**Protein composition of wild-type mouse liver (C57BL/6N) (rows 1–267 of 4814)**

Whole livers from wild-type C57BL/6N mice were ground, digested and measured by isobaric-tag mass spectrometry. The mice were the normal controls for a transgenic line that carries an extra copy of the gene for mitochondrial transcription factor A (TFAM), the protein that packages mitochondrial DNA.

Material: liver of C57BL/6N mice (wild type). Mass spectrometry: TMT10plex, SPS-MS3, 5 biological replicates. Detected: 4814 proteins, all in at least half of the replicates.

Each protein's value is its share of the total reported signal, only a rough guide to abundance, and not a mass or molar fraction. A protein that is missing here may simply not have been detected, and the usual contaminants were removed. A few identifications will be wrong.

Carbamoyl-phosphate synthase [ammonia], mitochondrial (Cps1) [Q8C196]: 2.5%; Fatty acid-binding protein, liver (Fabp1) [P12710]: 1.6%; Hemoglobin subunit alpha (Hba) [P01942]: 1.2%; Beta-globin (Hbb-bs) [A8DUK4]: 1.1%; 60 kDa heat shock protein, mitochondrial (Hspd1) [P63038]: 0.81%; Heat shock cognate 71 kDa protein (Hspa8) [P63017]: 0.8%; Glutathione S-transferase A3 (Gsta3) [P30115]: 0.73%; Adenosylhomocysteinase (Ahcy) [P50247]: 0.67%; Sterol carrier protein 2 (Scp2) [P32020]: 0.6%; Protein disulfide-isomerase (P4hb) [P09103]: 0.57%; Keratin, type II cytoskeletal 8 (Krt8) [P11679]: 0.56%; 3-ketoacyl-CoA thiolase, mitochondrial (Acaa2) [Q8BWT1]: 0.55%; Betaine--homocysteine S-methyltransferase 1 (Bhmt) [O35490]: 0.54%; Alpha-enolase (Eno1) [P17182]: 0.53%; Glutathione S-transferase Mu 1 (Gstm1) [P10649]: 0.51%; Albumin (Alb) [P07724]: 0.49%; Histone H4 (H4c1) [P62806]: 0.49%.
ATP synthase F(1) complex subunit alpha, mitochondrial (Atp5f1a) [Q03265]: 0.49%; Elongation factor 1-alpha 1 (Eef1a1) [P10126]: 0.49%; Stress-70 protein, mitochondrial (Hspa9) [P38647]: 0.47%; Myosin-9 (Myh9) [Q8VDD5]: 0.47%; Argininosuccinate synthase (Ass1) [P16460]: 0.46%; Endoplasmic reticulum chaperone BiP (Hspa5) [P20029]: 0.42%; Heat shock protein HSP 90-beta (Hsp90ab1) [P11499]: 0.41%; Glutamate dehydrogenase 1, mitochondrial (Glud1) [P26443]: 0.4%; Endoplasmin (Hsp90b1) [P08113]: 0.38%; Ribosome-binding protein 1 (Rrbp1) [Q99PL5]: 0.37%; Phosphoglycerate kinase 1 (Pgk1) [P09411]: 0.37%; Ornithine transcarbamylase, mitochondrial (Otc) [P11725]: 0.36%; Triosephosphate isomerase (Tpi1) [P17751]: 0.36%; C-1-tetrahydrofolate synthase, cytoplasmic (Mthfd1) [Q922D8]: 0.33%; Isocitrate dehydrogenase [NADP] cytoplasmic (Idh1) [O88844]: 0.32%; Trifunctional enzyme subunit alpha, mitochondrial (Hadha) [Q8BMS1]: 0.32%; 10 kDa heat shock protein, mitochondrial (Hspe1) [Q64433]: 0.31%.
ATP synthase peripheral stalk subunit d, mitochondrial (Atp5pd) [Q9DCX2]: 0.3%; Cytosolic 10-formyltetrahydrofolate dehydrogenase (Aldh1l1) [Q8R0Y6]: 0.3%; Fructose-bisphosphate aldolase B (Aldob) [Q91Y97]: 0.3%; Peroxiredoxin-1 (Prdx1) [P35700]: 0.3%; ATP synthase F(1) complex catalytic subunit beta, mitochondrial (Atp5f1b) [P56480]: 0.29%; Catalase (Cat) [P24270]: 0.28%; Peroxiredoxin-5, mitochondrial (Prdx5) [P99029]: 0.28%; Peptidyl-prolyl cis-trans isomerase A (Ppia) [P17742]: 0.28%; Transketolase (Tkt) [P40142]: 0.28%; Fructose-1,6-bisphosphatase 1 (Fbp1) [Q9QXD6]: 0.27%; Spectrin alpha chain, non-erythrocytic 1 (Sptan1) [A3KGU9]: 0.27%; Aldehyde dehydrogenase 1A1 (Aldh1a1) [P24549]: 0.27%; Carbonic anhydrase 3 (Ca3) [P16015]: 0.26%; Keratin, type I cytoskeletal 18 (Krt18) [P05784]: 0.26%; Aspartate aminotransferase, mitochondrial (Got2) [P05202]: 0.26%; Alcohol dehydrogenase 1 (Adh1) [P00329]: 0.26%; Vigilin (Hdlbp) [Q8VDJ3]: 0.26%.
Elongation factor 2 (Eef2) [P58252]: 0.25%; Glutamine synthetase (Glul) [P15105]: 0.25%; Elongation factor Tu, mitochondrial (Tufm) [Q8BFR5]: 0.25%; Fatty acid synthase (Fasn) [P19096]: 0.25%; Pyruvate carboxylase, mitochondrial (Pc) [Q05920]: 0.24%; Electron transfer flavoprotein subunit beta (Etfb) [Q9DCW4]: 0.24%; Plectin (Plec) [Q9QXS1]: 0.24%; Superoxide dismutase [Cu-Zn] (Sod1) [P08228]: 0.23%; Filamin-B (Flnb) [Q80X90]: 0.23%; Peroxiredoxin-6 (Prdx6) [O08709]: 0.23%; Small ribosomal subunit protein eS1 (Rps3a) [P97351]: 0.22%; Methylmalonate-semialdehyde/malonate-semialdehyde dehydrogenase [acylating], mitochondrial (Aldh6a1) [Q9EQ20]: 0.22%; 3-hydroxyanthranilate 3,4-dioxygenase (Haao) [Q78JT3]: 0.22%; Electron transfer flavoprotein subunit alpha, mitochondrial (Etfa) [Q99LC5]: 0.21%; Histone H1.4 (H1-4) [P43274]: 0.21%; Estradiol 17 beta-dehydrogenase 5 (Akr1c6) [P70694]: 0.21%; Gm20425 [E9Q035]: 0.21%.
Apolipoprotein A-I (Apoa1) [Q00623]: 0.21%; Argininosuccinate lyase (Asl) [Q91YI0]: 0.21%; Sorbitol dehydrogenase (Sord) [Q64442]: 0.2%; Transitional endoplasmic reticulum ATPase (Vcp) [Q01853]: 0.2%; Talin-1 (Tln1) [P26039]: 0.2%; Acyl-CoA-binding protein (Dbi) [P31786]: 0.2%; Actinin alpha 4 (Actn4) [A0A1L1SV25]: 0.2%; Very long-chain specific acyl-CoA dehydrogenase, mitochondrial (Acadvl) [P50544]: 0.2%; Acetyl-CoA acetyltransferase, mitochondrial (Acat1) [Q8QZT1]: 0.19%; Small ribosomal subunit protein eS7 (Rps7) [P62082]: 0.19%; Cytochrome b-c1 complex subunit 1, mitochondrial (Uqcrc1) [Q9CZ13]: 0.19%; Protein disulfide-isomerase A3 (Pdia3) [P27773]: 0.19%; Dihydrolipoyl dehydrogenase, mitochondrial (Dld) [O08749]: 0.18%; 14-3-3 protein zeta/delta (Ywhaz) [P63101]: 0.18%; High mobility group protein B1 (Hmgb1) [P63158]: 0.18%; Carboxylesterase 1D (Ces1d) [Q8VCT4]: 0.18%; Arginase-1 (Arg1) [Q61176]: 0.18%.
Transaldolase (Taldo1) [Q93092]: 0.18%; Enoyl-CoA hydratase, mitochondrial (Echs1) [Q8BH95]: 0.18%; Methanethiol oxidase (Selenbp2) [A0A0R4J135]: 0.18%; Trifunctional enzyme subunit beta, mitochondrial (Hadhb) [Q99JY0]: 0.18%; Protein disulfide-isomerase A4 (Pdia4) [P08003]: 0.17%; Alpha-1-antitrypsin 1-3 (Serpina1c/Serpina1a) [Q00896]: 0.17%; Staphylococcal nuclease domain-containing protein 1 (Snd1) [Q78PY7]: 0.17%; Prelamin-A/C (Lmna) [P48678]: 0.17%; Large ribosomal subunit protein uL3 (Rpl3) [P27659]: 0.17%; Cytochrome c oxidase subunit 5B, mitochondrial (Cox5b) [P19536]: 0.17%; Adenosine kinase (Adk) [P55264]: 0.17%; Small ribosomal subunit protein uS15 (Rps13) [P62301]: 0.17%; Glyceraldehyde-3-phosphate dehydrogenase (Gapdh) [P16858]: 0.16%; Alcohol dehydrogenase class-3 (Adh5) [P28474]: 0.16%; Polyadenylate-binding protein 1 (Pabpc1) [P29341]: 0.16%; Calreticulin (Calr) [P14211]: 0.16%; Aldehyde dehydrogenase, mitochondrial (Aldh2) [P47738]: 0.16%.
Large ribosomal subunit protein uL18 (Rpl5) [P47962]: 0.16%; Peroxisomal multifunctional enzyme type 2 (Hsd17b4) [P51660]: 0.16%; Histone H2B type 1-K (H2bc12) [Q8CGP1]: 0.16%; Fumarylacetoacetase (Fah) [P35505]: 0.16%; Small ribosomal subunit protein uS4 (Rps9) [Q6ZWN5]: 0.16%; Aldo-keto reductase family 1 member D1 (Akr1d1) [Q8VCX1]: 0.16%; Uricase (Uox) [P25688]: 0.15%; Glycogen phosphorylase, liver form (Pygl) [Q9ET01]: 0.15%; Phosphoglucomutase-1 (Pgm1) [Q9D0F9]: 0.15%; Large ribosomal subunit protein eL31 (Rpl31) [P62900]: 0.15%; Lactoylglutathione lyase (Glo1) [Q9CPU0]: 0.15%; Stress-induced-phosphoprotein 1 (Stip1) [Q60864]: 0.15%; Cystathionine gamma-lyase (Cth) [Q8VCN5]: 0.15%; Moesin (Msn) [P26041]: 0.15%; Sarcosine dehydrogenase, mitochondrial (Sardh) [Q99LB7]: 0.15%; Long-chain-fatty-acid--CoA ligase 1 (Acsl1) [P41216]: 0.14%; Vimentin (Vim) [P20152]: 0.14%.
Spectrin beta chain, non-erythrocytic 1 (Sptbn1) [Q62261]: 0.14%; Delta-1-pyrroline-5-carboxylate dehydrogenase, mitochondrial (Aldh4a1) [Q8CHT0]: 0.14%; Cytosol aminopeptidase (Lap3) [Q9CPY7]: 0.14%; Acetyl-Coenzyme A acetyltransferase 3 (Acat3) [Q80X81]: 0.14%; Ubiquitin-ribosomal protein eS31 fusion protein (Rps27a) [P62983]: 0.14%; Cytochrome b-c1 complex subunit 2, mitochondrial (Uqcrc2) [Q9DB77]: 0.14%; Medium-chain acyl-CoA ligase ACSF2, mitochondrial (Acsf2) [Q8VCW8]: 0.14%; Dimethylglycine dehydrogenase, mitochondrial (Dmgdh) [Q9DBT9]: 0.14%; Hydroxymethylglutaryl-CoA synthase, mitochondrial (Hmgcs2) [P54869]: 0.14%; Parkinson disease protein 7 homolog (Park7) [Q99LX0]: 0.14%; Dihydropyrimidinase (Dpys) [Q9EQF5]: 0.13%; Fumarate hydratase, mitochondrial (Fh) [P97807]: 0.13%; Heat shock protein HSP 90-alpha (Hsp90aa1) [P07901]: 0.13%; Vinculin (Vcl) [Q64727]: 0.13%; Aconitate hydratase, mitochondrial (Aco2) [Q99KI0]: 0.13%; 4-hydroxyphenylpyruvate dioxygenase (Hpd) [P49429]: 0.13%; Malate dehydrogenase, mitochondrial (Mdh2) [P08249]: 0.13%.
ATP-citrate synthase (Acly) [Q91V92]: 0.13%; Hydroxyacyl-coenzyme A dehydrogenase, mitochondrial (Hadh) [Q61425]: 0.13%; Malate dehydrogenase, cytoplasmic (Mdh1) [P14152]: 0.13%; Glutathione S-transferase P 1 (Gstp1) [P19157]: 0.13%; Na(+)/H(+) exchange regulatory cofactor NHE-RF3 (Pdzk1) [Q9JIL4]: 0.13%; Pregnancy zone protein (Pzp) [Q61838]: 0.13%; Large ribosomal subunit protein uL23 (Rpl23a) [P62751]: 0.13%; Complement C3 (C3) [P01027]: 0.13%; Ras GTPase-activating-like protein IQGAP2 (Iqgap2) [Q3UQ44]: 0.12%; Dolichyl-diphosphooligosaccharide--protein glycosyltransferase subunit 1 (Rpn1) [Q91YQ5]: 0.12%; Large ribosomal subunit protein eL29 (Rpl29) [P47915]: 0.12%; Large ribosomal subunit protein uL4 (Rpl4) [Q9D8E6]: 0.12%; Electron transfer flavoprotein-ubiquinone oxidoreductase, mitochondrial (Etfdh) [Q921G7]: 0.12%; Cystathionine beta-synthase (Cbs) [Q91WT9]: 0.12%; Large ribosomal subunit protein eL8 (Rpl7a) [P12970]: 0.12%; Major urinary protein 12 (Mup14) [A2CEK7]: 0.12%; Small ribosomal subunit protein eS8 (Rps8) [P62242]: 0.12%.
MICOS complex subunit Mic60 (Immt) [Q8CAQ8]: 0.12%; Regucalcin (Rgn) [Q64374]: 0.12%; Hypoxia up-regulated protein 1 (Hyou1) [Q9JKR6]: 0.12%; Annexin (Anxa6) [F8WIT2]: 0.12%; Succinate dehydrogenase [ubiquinone] flavoprotein subunit, mitochondrial (Sdha) [Q8K2B3]: 0.12%; Glutathione S-transferase Mu 2 (Gstm2) [P15626]: 0.12%; Propionyl-CoA carboxylase alpha chain, mitochondrial (Pcca) [Q91ZA3]: 0.12%; Dihydropteridine reductase (Qdpr) [Q8BVI4]: 0.11%; Aldo-keto reductase family 1 member C13 (Akr1c13) [Q8VC28]: 0.11%; Heterogeneous nuclear ribonucleoprotein M (Hnrnpm) [Q9D0E1]: 0.11%; Calmodulin-3 (Calm3/Calm2/Calm1) [P0DP28]: 0.11%; Apolipoprotein E (Apoe) [P08226]: 0.11%; Aldehyde dehydrogenase X, mitochondrial (Aldh1b1) [Q9CZS1]: 0.11%; Phenylalanine-4-hydroxylase (Pah) [P16331]: 0.11%; Bifunctional glutamate/proline--tRNA ligase (Eprs1) [Q8CGC7]: 0.11%; Adenylate kinase 2, mitochondrial (Ak2) [Q9WTP6]: 0.11%; Succinate--CoA ligase [ADP/GDP-forming] subunit alpha, mitochondrial (Suclg1) [Q9WUM5]: 0.11%.
ATP synthase F(1) complex subunit gamma, mitochondrial (Atp5f1c) [Q91VR2]: 0.11%; Fatty acid-binding protein 5 (Fabp5) [Q05816]: 0.11%; 2-iminobutanoate/2-iminopropanoate deaminase (Rida) [P52760]: 0.11%; Heterogeneous nuclear ribonucleoproteins A2/B1 (Hnrnpa2b1) [O88569]: 0.11%; Cytochrome b5 (Cyb5a) [P56395]: 0.11%; Small ribosomal subunit protein eS17 (Rps17) [P63276]: 0.1%; Large ribosomal subunit protein P2 (Rplp2) [P99027]: 0.1%; Peptidyl-prolyl cis-trans isomerase B (Ppib) [P24369]: 0.1%; Desmoplakin (Dsp) [E9Q557]: 0.1%; Small ribosomal subunit protein eS6 (Rps6) [P62754]: 0.1%; Histone H1.0 (H1-0) [P10922]: 0.1%; Radixin (Rdx) [P26043]: 0.1%; Glutathione peroxidase 1 (Gpx1) [P11352]: 0.1%; Actin, cytoplasmic 1 (Actb) [P60710]: 0.1%; Triokinase/FMN cyclase (Tkfc) [Q8VC30]: 0.1%; 14-3-3 protein epsilon (Ywhae) [P62259]: 0.1%; T-complex protein 1 subunit beta (Cct2) [P80314]: 0.1%.
Peroxisomal bifunctional enzyme (Ehhadh) [Q9DBM2]: 0.1%; Proteasome activator complex subunit 1 (Psme1) [P97371]: 0.1%; Carboxylesterase 1F (Ces1f) [Q91WU0]: 0.1%; Large ribosomal subunit protein eL28 (Rpl28) [P41105]: 0.099%; Heterogeneous nuclear ribonucleoprotein A3 (Hnrnpa3) [Q8BG05]: 0.099%; Eukaryotic translation initiation factor 3 subunit A (Eif3a) [P23116]: 0.097%; Lon protease homolog, mitochondrial (Lonp1) [Q8CGK3]: 0.097%; Large ribosomal subunit protein uL5 (Rpl11) [Q9CXW4]: 0.097%; Annexin A5 (Anxa5) [P48036]: 0.096%; Alpha-aminoadipic semialdehyde dehydrogenase (Aldh7a1) [Q9DBF1]: 0.096%; Serine protease inhibitor A3K (Serpina3k) [P07759]: 0.096%; Ferritin light chain 1 (Ftl1) [P29391]: 0.095%; Glycine N-acyltransferase-like protein (Gm4952) [Q5FW57]: 0.094%; GTP:AMP phosphotransferase AK3, mitochondrial (Ak3) [Q9WTP7]: 0.094%; Large ribosomal subunit protein eL6 (Rpl6) [P47911]: 0.094%; Cytochrome c oxidase subunit 6B1 (Cox6b1) [P56391]: 0.093%; T-complex protein 1 subunit epsilon (Cct5) [P80316]: 0.09%.
Small ribosomal subunit protein uS3 (Rps3) [P62908]: 0.09%; Large ribosomal subunit protein uL1 (Rpl10a) [P53026]: 0.089%; (3R)-3-hydroxyacyl-CoA dehydrogenase (Hsd17b8) [P50171]: 0.088%; Poly(rC)-binding protein 1 (Pcbp1) [P60335]: 0.088%; 3-ketoacyl-CoA thiolase A, peroxisomal (Acaa1a) [Q921H8]: 0.088%; Alanine--tRNA ligase, cytoplasmic (Aars1) [Q8BGQ7]: 0.088%; Heat shock 70 kDa protein 4 (Hspa4) [Q61316]: 0.087%; Aspartate aminotransferase, cytoplasmic (Got1) [P05201]: 0.087%; Pyruvate kinase PKLR (Pklr) [P53657]: 0.087%; Large ribosomal subunit protein uL30 (Rpl7) [P14148]: 0.087%; Fibrinogen alpha chain (Fga) [E9PV24]: 0.086%; NAD(P) transhydrogenase, mitochondrial (Nnt) [Q61941]: 0.086%; Short-chain specific acyl-CoA dehydrogenase, mitochondrial (Acads) [Q07417]: 0.086%; Succinate--CoA ligase [ADP-forming] subunit beta, mitochondrial (Sucla2) [Q9Z2I9]: 0.085%; Spectrin beta chain (Sptbn2) [Q68FG2]: 0.085%; Large ribosomal subunit protein uL22 (Rpl17) [Q9CPR4]: 0.085%; Heterogeneous nuclear ribonucleoprotein K (Hnrnpk) [P61979]: 0.085%.
Formimidoyltransferase-cyclodeaminase (Ftcd) [Q91XD4]: 0.085%; UTP--glucose-1-phosphate uridylyltransferase (Ugp2) [Q91ZJ5]: 0.085%; ATP synthase peripheral stalk subunit F6, mitochondrial (Atp5pf) [P97450]: 0.084%; Fructose-bisphosphate aldolase A (Aldoa) [P05064]: 0.084%; Farnesyl pyrophosphate synthase (Fdps) [Q920E5]: 0.084%; Eukaryotic translation initiation factor 5A-1 (Eif5a/Eif5a2) [P63242]: 0.084%; Histidine ammonia-lyase (Hal) [P35492]: 0.084%; Cofilin-1 (Cfl1) [P18760]: 0.084%; Alpha-aminoadipic semialdehyde synthase, mitochondrial (Aass) [Q99K67]: 0.084%; Succinate--CoA ligase [GDP-forming] subunit beta, mitochondrial (Suclg2) [Q9Z2I8]: 0.083%; S-adenosylmethionine synthase isoform type-1 (Mat1a) [Q91X83]: 0.083%; Nucleolin (Ncl) [P09405]: 0.083%; Prolow-density lipoprotein receptor-related protein 1 (Lrp1) [Q91ZX7]: 0.083%; Phosphoenolpyruvate carboxykinase, cytosolic [GTP] (Pck1) [Q9Z2V4]: 0.082%; SEC14-like protein 2 (Sec14l2) [Q99J08]: 0.082%; Glutamine amidotransferase-like class 1 domain-containing protein 3, mitochondrial (Gatd3) [Q9D172]: 0.082%; Early endosome antigen 1 (Eea1) [Q8BL66]: 0.08%.
Peroxisomal acyl-coenzyme A oxidase 1 (Acox1) [Q9R0H0]: 0.08%; 4-trimethylaminobutyraldehyde dehydrogenase (Aldh9a1) [Q9JLJ2]: 0.079%; Na(+)/H(+) exchange regulatory cofactor NHE-RF1 (Nherf1) [P70441]: 0.079%; Aldo-keto reductase family 1 member A1 (Akr1a1) [Q9JII6]: 0.079%; Methyltransferase-like 26 (Mettl26) [Q9DCS2]: 0.079%; Peptidyl-prolyl cis-trans isomerase FKBP4 (Fkbp4) [P30416]: 0.078%; Caldesmon 1 (Cald1) [E9QA15]: 0.078%; Microsomal triglyceride transfer protein large subunit (Mttp) [O08601]: 0.078%; Splicing factor, proline- and glutamine-rich (Sfpq) [Q8VIJ6]: 0.078%; Ubiquitin-like modifier-activating enzyme 1 (Uba1) [Q02053]: 0.077%; Small ribosomal subunit protein uS17 (Rps11) [P62281]: 0.077%; Membrane-associated progesterone receptor component 1 (Pgrmc1) [O55022]: 0.077%; Thiosulfate sulfurtransferase (Tst) [P52196]: 0.077%; Catenin alpha-1 (Ctnna1) [P26231]: 0.077%; Isovaleryl-CoA dehydrogenase, mitochondrial (Ivd) [Q9JHI5]: 0.077%; Proliferation-associated protein 2G4 (Pa2g4) [P50580]: 0.077%; Large ribosomal subunit protein uL10 (Rplp0) [P14869]: 0.076%.
Inorganic pyrophosphatase (Ppa1) [Q9D819]: 0.076%; ATP synthase peripheral stalk subunit OSCP, mitochondrial (Atp5po) [Q9DB20]: 0.075%; L-lactate dehydrogenase A chain (Ldha) [P06151]: 0.075%; Long-chain specific acyl-CoA dehydrogenase, mitochondrial (Acadl) [P51174]: 0.075%; Non-POU domain-containing octamer-binding protein (Nono) [Q99K48]: 0.074%; Cytochrome c, somatic (Cycs) [P62897]: 0.074%; L-xylulose reductase (Dcxr) [Q91X52]: 0.074%; Acyl-coenzyme A synthetase ACSM1, mitochondrial (Acsm1) [Q91VA0]: 0.074%; 3-ketoacyl-CoA thiolase B, peroxisomal (Acaa1b) [Q8VCH0]: 0.073%; Bifunctional 3'-phosphoadenosine 5'-phosphosulfate synthase 2 (Papss2) [O88428]: 0.073%; SERPINE1 mRNA-binding protein 1 (Serbp1) [Q9CY58]: 0.073%; T-complex protein 1 subunit delta (Cct4) [P80315]: 0.073%.

Carbamoyl-phosphate synthase 1 ranks first, and the urea-cycle enzymes ornithine transcarbamylase and argininosuccinate synthase are also high. Liver fatty acid-binding protein, betaine-homocysteine methyltransferase and glutathione S-transferases mark hepatocytes. Hemoglobin reflects blood retained in this highly perfused organ.